== DG 40:9 ==

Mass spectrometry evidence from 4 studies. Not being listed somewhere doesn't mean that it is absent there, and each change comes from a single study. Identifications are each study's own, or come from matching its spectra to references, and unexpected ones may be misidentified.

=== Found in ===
blood plasma (Homo sapiens)  1 study
liver (Mus musculus)  1 study
kidney (Mus musculus)  1 study

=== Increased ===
db/db diabetic vs db/m control, in blood plasma of mice: 4.8-fold (n=5)